## ZEAMMB73_Zm00001d021721, V-type proton ATPase subunit H, Zea mays [A0A1D6IEH7]

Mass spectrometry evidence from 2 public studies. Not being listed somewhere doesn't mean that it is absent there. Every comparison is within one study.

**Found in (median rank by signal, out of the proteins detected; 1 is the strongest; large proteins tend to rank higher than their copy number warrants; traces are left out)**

- leaf	rank 600 of 1500 (1 study)

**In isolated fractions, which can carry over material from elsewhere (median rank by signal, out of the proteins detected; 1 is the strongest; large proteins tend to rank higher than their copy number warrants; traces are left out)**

- leaf, depleted of abundant proteins	rank 520 of 2100 (1 study)

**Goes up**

- drought (10 days) vs well-watered, in inbred B73, in RuBisCO-depleted leaf extracts of maize inbred B73: 1.7-fold (n=3)